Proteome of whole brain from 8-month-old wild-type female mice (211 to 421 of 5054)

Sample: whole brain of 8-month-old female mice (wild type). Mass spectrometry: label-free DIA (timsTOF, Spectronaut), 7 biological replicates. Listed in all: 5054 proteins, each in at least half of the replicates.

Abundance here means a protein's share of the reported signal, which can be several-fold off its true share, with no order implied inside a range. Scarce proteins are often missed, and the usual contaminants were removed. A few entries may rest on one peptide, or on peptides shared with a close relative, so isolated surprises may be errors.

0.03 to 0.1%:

| symbol | accession | description |
| --- | --- | --- |
| Acly | Q91V92 | ATP-citrate synthase |
| Acsl6 | Q5ICG5 | Long chain acyl-CoA synthetase 6 isoform 3 |
| Actn1 | Q7TPR4 | Alpha-actinin-1 |
| Actr1b | Q8R5C5 | Beta-centractin |
| Actr3 | Q99JY9 | Actin-related protein 3 |
| Add1 | Q9QYC0 | Alpha-adducin |
| Add2 | Q9QYB8 | Beta-adducin |
| Ahcyl2 | F8WGT1 | Putative adenosylhomocysteinase 3 |
| Ak1 | Q9R0Y5 | Adenylate kinase isoenzyme 1 |
| Aldh1l1 | Q8R0Y6 | Cytosolic 10-formyltetrahydrofolate dehydrogenase |
| Aldh2 | P47738 | Aldehyde dehydrogenase, mitochondrial |
| Aldh5a1 | Q8BWF0 | Succinate-semialdehyde dehydrogenase, mitochondrial |
| Aldh6a1 | Q9EQ20 | Methylmalonate-semialdehyde/malonate-semialdehyde dehydrogenase [acylating], mitochondrial |
| Ank3 | G5E8K5 | Ankyrin-3 |
| Ap2m1 | P84091 | AP-2 complex subunit mu |
| Apoa1 | Q00623 | Apolipoprotein A-I |
| Arf3 | P61205 | ADP-ribosylation factor 3 |
| Arhgdia | Q99PT1 | Rho GDP-dissociation inhibitor 1 |
| Arpc1a | Q9R0Q6 | Actin-related protein 2/3 complex subunit 1A |
| Arpc4 | P59999 | Actin-related protein 2/3 complex subunit 4 |
| Asrgl1 | Q8C0M9 | Isoaspartyl peptidase/L-asparaginase |
| Atp1b2 | P14231 | Sodium/potassium-transporting ATPase subunit beta-2 |
| Atp2a2 | O55143 | Sarcoplasmic/endoplasmic reticulum calcium ATPase 2 |
| Atp2b2 | Q9R0K7 | Plasma membrane calcium-transporting ATPase 2 |
| Atp5c1 | Q8C2Q8 | ATP synthase subunit gamma |
| Atp5f1d | Q9D3D9 | ATP synthase F(1) complex subunit delta, mitochondrial |
| Atp5me | Q06185 | ATP synthase F(0) complex subunit e, mitochondrial |
| Atp5pb | Q9CQQ7 | ATP synthase peripheral stalk subunit b, mitochondrial |
| Atp6v1c1 | Q9Z1G3 | V-type proton ATPase subunit C 1 |
| Atp6v1e1 | P50518 | V-type proton ATPase subunit E 1 |
| Atp6v1h | Q8BVE3 | V-type proton ATPase subunit H |
| Bin1 | O08539 | Myc box-dependent-interacting protein 1 |
| Bsg | P18572 | Basigin |
| Cadps | Q80TJ1 | Calcium-dependent secretion activator 1 |
| Calb1 | P12658 | Calbindin |
| Calr | P14211 | Calreticulin |
| Cap2 | Q9CYT6 | Adenylyl cyclase-associated protein 2 |
| Capza2 | P47754 | F-actin-capping protein subunit alpha-2 |
| Cbr1 | P48758 | Carbonyl reductase [NADPH] 1 |
| Cct2 | P80314 | T-complex protein 1 subunit beta |
| Cct3 | P80318 | T-complex protein 1 subunit gamma |
| Cct5 | P80316 | T-complex protein 1 subunit epsilon |
| Cct8 | P42932 | T-complex protein 1 subunit theta |
| Clta | B1AWE0 | Clathrin light chain |
| Cntnap1 | O54991 | Contactin-associated protein 1 |
| Coro1a | O89053 | Coronin-1A |
| Cox6c | Q9CPQ1 | Cytochrome c oxidase subunit 6C |
| Cox7a2 | P48771 | Cytochrome c oxidase subunit 7A2, mitochondrial |
| Cplx1 | P63040 | Complexin-1 |
| Crym | O54983 | Ketimine reductase mu-crystallin |
| Ctsd | P18242 | Cathepsin D |
| Cyc1 | Q9D0M3 | Cytochrome c1, heme protein, mitochondrial |
| Cyrib | Q921M7 | CYFIP-related Rac1 interactor B |
| Dbi | P31786 | Acyl-CoA-binding protein |
| Dctn1 | O08788 | Dynactin subunit 1 |
| Dctn2 | Q99KJ8 | Dynactin subunit 2 |
| Ddah1 | Q9CWS0 | N(G),N(G)-dimethylarginine dimethylaminohydrolase 1 |
| Ddt | O35215 | D-dopachrome decarboxylase |
| Ddx5 | Q61656 | Probable ATP-dependent RNA helicase DDX5 |
| Dlg1 | E9Q9H0 | Disks large homolog 1 |
| Dlg2 | A0A338P6J0 | Disks large homolog 2 |
| Dlg4 | Q62108 | Disks large homolog 4 |
| Dlst | Q9D2G2 | Dihydrolipoyllysine-residue succinyltransferase component of 2-oxoglutarate dehydrogenase complex, mitochondrial |
| Dmxl2 | Q8BPN8 | DmX-like protein 2 |
| Dpysl4 | O35098 | Dihydropyrimidinase-related protein 4 |
| Dpysl5 | Q9EQF6 | Dihydropyrimidinase-related protein 5 |
| Eef1a2 | P62631 | Elongation factor 1-alpha 2 |
| Eef1g | Q9D8N0 | Elongation factor 1-gamma |
| Efhd2 | Q8C845 | EF-hand domain-containing protein D2 |
| Epb41l1 | E9PV14 | Band 4.1-like protein 1 |
| Etfb | Q9DCW4 | Electron transfer flavoprotein subunit beta |
| Fabp5 | Q05816 | Fatty acid-binding protein 5 |
| Fh | P97807 | Fumarate hydratase, mitochondrial |
| Fkbp1a | P26883 | Peptidyl-prolyl cis-trans isomerase FKBP1A |
| Fscn1 | Q61553 | Fascin |
| Gda | Q9R111 | Guanine deaminase |
| Gls | D3Z7P3 | Glutaminase kidney isoform, mitochondrial |
| Gna11 | P21278 | Guanine nucleotide-binding protein subunit alpha-11 |
| Gnai2 | P08752 | Guanine nucleotide-binding protein G(i) subunit alpha-2 |
| Gnaq | P21279 | Guanine nucleotide-binding protein G(q) subunit alpha |
| Gpd2 | Q64521 | Glycerol-3-phosphate dehydrogenase, mitochondrial |
| Gpm6b | P35803 | Neuronal membrane glycoprotein M6-b |
| Gstm7 | Q80W21 | Glutathione S-transferase Mu 7 |
| Gstp1 | P19157 | Glutathione S-transferase P 1 |
| Gtf3c4 | Q8BMQ2 | General transcription factor 3C polypeptide 4 |
| H1-3 | P43277 | Histone H1.3 |
| H3c1 | P68433 | Histone H3.1 |
| Hadha | Q8BMS1 | Trifunctional enzyme subunit alpha, mitochondrial |
| Hadhb | Q99JY0 | Trifunctional enzyme subunit beta, mitochondrial |
| Hint1 | P70349 | Adenosine 5'-monophosphoramidase HINT1 |
| Hnrnpa3 | Q8BG05 | Heterogeneous nuclear ribonucleoprotein A3 |
| Hnrnph2 | P70333 | Heterogeneous nuclear ribonucleoprotein H2 |
| Hnrnpl | G5E924 | Heterogeneous nuclear ribonucleoprotein L |
| Hnrnpu | Q8VEK3 | Heterogeneous nuclear ribonucleoprotein U |
| Hsp90b1 | P08113 | Endoplasmin |
| Hspa1l | P16627 | Heat shock 70 kDa protein 1-like |
| Hsph1 | Q61699 | Heat shock protein 105 kDa |
| Idh3b | A0A668KL51 | Isocitrate dehydrogenase |
| Idh3g | P70404 | Isocitrate dehydrogenase [NAD] subunit gamma 1, mitochondrial |
| Igsf8 | Q8R366 | Immunoglobulin superfamily member 8 |
| Itsn2 | Q9Z0R6 | Intersectin-2 |
| Kpnb1 | P70168 | Importin subunit beta-1 |
| Lmna | P48678 | Prelamin-A/C |
| Lrp1 | Q91ZX7 | Prolow-density lipoprotein receptor-related protein 1 |
| Lsamp | Q8BLK3 | Limbic system-associated membrane protein |
| Macf1 | B1ARU4 | Microtubule-actin cross-linking factor 1 |
| Macroh2a1 | Q9QZQ8 | Core histone macro-H2A.1 |
| Map1lc3b | Q9CQV6 | Microtubule-associated protein 1 light chain 3 beta |
| Mapk1 | P63085 | Mitogen-activated protein kinase 1 |
| Mapre3 | Q6PER3 | Microtubule-associated protein RP/EB family member 3 |
| Mapt | A2A5Y6 | Microtubule-associated protein |
| Matr3 | Q8K310 | Matrin-3 |
| Me3 | Q8BMF3 | NADP-dependent malic enzyme, mitochondrial |
| Mif | P34884 | Macrophage migration inhibitory factor |
| Napb | P28663 | Beta-soluble NSF attachment protein |
| Napg | Q9CWZ7 | Gamma-soluble NSF attachment protein |
| Ncan | P55066 | Neurocan core protein |
| Nckap1 | P28660 | Nck-associated protein 1 |
| Ndufa10 | Q99LC3 | NADH dehydrogenase [ubiquinone] 1 alpha subcomplex subunit 10, mitochondrial |
| Ndufa13 | Q9ERS2 | NADH dehydrogenase [ubiquinone] 1 alpha subcomplex subunit 13 |
| Ndufb10 | Q9DCS9 | NADH dehydrogenase [ubiquinone] 1 beta subcomplex subunit 10 |
| Ndufs2 | Q91WD5 | NADH dehydrogenase [ubiquinone] iron-sulfur protein 2, mitochondrial |
| Ndufs3 | Q9DCT2 | NADH dehydrogenase [ubiquinone] iron-sulfur protein 3, mitochondrial |
| Ndufv2 | Q9D6J6 | NADH dehydrogenase [ubiquinone] flavoprotein 2, mitochondrial |
| Necap1 | Q9CR95 | Adaptin ear-binding coat-associated protein 1 |
| Nipsnap1 | O55125 | Protein NipSnap homolog 1 |
| Nptn | P97300 | Neuroplastin |
| Ntm | Q99PJ0 | Neurotrimin |
| Ogdhl | B2RXT3 | Ogdhl protein |
| Omg | Q63912 | Oligodendrocyte-myelin glycoprotein |
| Opa1 | P58281 | Dynamin-like GTPase OPA1, mitochondrial |
| Otub1 | Q7TQI3 | Ubiquitin thioesterase OTUB1 |
| Oxct1 | Q9D0K2 | Succinyl-CoA:3-ketoacid coenzyme A transferase 1, mitochondrial |
| Oxr1 | Q4KMM3 | Oxidation resistance protein 1 |
| Pafah1b2 | Q61206 | Platelet-activating factor acetylhydrolase IB subunit alpha2 |
| Park7 | Q99LX0 | Parkinson disease protein 7 homolog |
| Pclo | Q9QYX7 | Protein piccolo |
| Pcp4 | P63054 | Calmodulin regulator protein PCP4 |
| Pcsk1n | Q9QXV0 | ProSAAS |
| Pfkl | P12382 | ATP-dependent 6-phosphofructokinase, liver type |
| Pfkp | Q9WUA3 | ATP-dependent 6-phosphofructokinase, platelet type |
| Pfn1 | P62962 | Profilin-1 |
| Pgam2 | O70250 | Phosphoglycerate mutase 2 |
| Phb1 | P67778 | Prohibitin 1 |
| Phb2 | O35129 | Prohibitin-2 |
| Phgdh | Q61753 | D-3-phosphoglycerate dehydrogenase |
| Plcb1 | Q9Z1B3 | 1-phosphatidylinositol 4,5-bisphosphate phosphodiesterase beta-1 |
| Ppp1r7 | Q3UM45 | Protein phosphatase 1 regulatory subunit 7 |
| Ppp2ca | P63330 | Serine/threonine-protein phosphatase 2A catalytic subunit alpha isoform |
| Ppp3r1 | Q63810 | Calcineurin subunit B type 1 |
| Prkcg | P63318 | Protein kinase C gamma type |
| Psap | E9PZ00 | Prosaposin |
| Ptprz1 | B9EKR1 | Receptor-type tyrosine-protein phosphatase zeta |
| Qdpr | Q8BVI4 | Dihydropteridine reductase |
| Rab10 | P61027 | Ras-related protein Rab-10 |
| Rab1a | P62821 | Ras-related protein Rab-1A |
| Rab3a | P63011 | Ras-related protein Rab-3A |
| Rab7a | P51150 | Ras-related protein Rab-7a |
| Rac1 | P63001 | Ras-related C3 botulinum toxin substrate 1 |
| Ran | P62827 | GTP-binding nuclear protein Ran |
| Rap1a | P62835 | Ras-related protein Rap-1A |
| Rap1gds1 | E9Q912 | Rap1 GTPase-GDP dissociation stimulator 1 |
| Rida | P52760 | 2-iminobutanoate/2-iminopropanoate deaminase |
| Rpsa | P14206 | Small ribosomal subunit protein uS2 |
| Rtn4 | Q99P72 | Reticulon-4 |
| Rufy3 | Q9D394 | Protein RUFY3 |
| Scrn1 | Q9CZC8 | Secernin-1 |
| Sdha | Q8K2B3 | Succinate dehydrogenase [ubiquinone] flavoprotein subunit, mitochondrial |
| Sdhb | Q9CQA3 | Succinate dehydrogenase [ubiquinone] iron-sulfur subunit, mitochondrial |
| Septin11 | Q8C1B7 | Septin-11 |
| Septin3 | Q9Z1S5 | Neuronal-specific septin-3 |
| Septin5 | Q9Z2Q6 | Septin-5 |
| Septin8 | B1AQZ0 | Septin-8 |
| Sfxn3 | Q91V61 | Sideroflexin-3 |
| Slc12a5 | Q91V14 | Solute carrier family 12 member 5 |
| Slc25a11 | Q9CR62 | Mitochondrial 2-oxoglutarate/malate carrier protein |
| Slc25a22 | Q9D6M3 | Mitochondrial glutamate carrier 1 |
| Slc4a4 | O88343 | Electrogenic sodium bicarbonate cotransporter 1 |
| Slc6a11 | P31650 | Sodium- and chloride-dependent GABA transporter 3 |
| Snap91 | Q61548 | Clathrin coat assembly protein AP180 |
| Sod1 | P08228 | Superoxide dismutase [Cu-Zn] |
| Sptb | Q3UGX2 | Spectrin beta chain |
| Sptbn4 | E9PX29 | Spectrin beta chain |
| Srcin1 | A0A571BDG0 | SRC kinase-signaling inhibitor 1 |
| Stx1a | O35526 | Syntaxin-1A |
| Sucla2 | Q9Z2I9 | Succinate--CoA ligase [ADP-forming] subunit beta, mitochondrial |
| Sv2a | Q9JIS5 | Synaptic vesicle glycoprotein 2A |
| Syne1 | Q6ZWR6 | Nesprin-1 |
| Syngap1 | F6SEU4 | Ras/Rap GTPase-activating protein SynGAP |
| Syp | Q62277 | Synaptophysin |
| Tcp1 | P11983 | T-complex protein 1 subunit alpha |
| Tf | Q921I1 | Serotransferrin |
| Thy1 | P01831 | Thy-1 membrane glycoprotein |
| Tln2 | A0A1L1SQ51 | Talin-2 |
| Tomm70 | Q9CZW5 | Mitochondrial import receptor subunit TOM70 |
| Tpm3 | E9Q7Q3 | Tropomyosin alpha-3 chain |
| Tufm | Q8BFR5 | Elongation factor Tu, mitochondrial |
| Ube2n | P61089 | Ubiquitin-conjugating enzyme E2 N |
| Ube2v2 | Q9D2M8 | Ubiquitin-conjugating enzyme E2 variant 2 |
| Uqcrb | Q9D855 | Cytochrome b-c1 complex subunit 7 |
| Usp5 | P56399 | Ubiquitin carboxyl-terminal hydrolase 5 |
| Vamp3 | P63024 | Vesicle-associated membrane protein 3 |
| Vcan | Q62059 | Versican core protein |
| Vdac3 | Q60931 | Non-selective voltage-gated ion channel VDAC3 |
| Vim | P20152 | Vimentin |
| Vps35 | Q9EQH3 | Vacuolar protein sorting-associated protein 35 |
| Wdr1 | O88342 | WD repeat-containing protein 1 |
| Wdr7 | Q920I9 | WD repeat-containing protein 7 |
| Ywhab | Q9CQV8 | 14-3-3 protein beta/alpha |
| Ywhah | P68510 | 14-3-3 protein eta |
| Ywhaq | P68254 | 14-3-3 protein theta |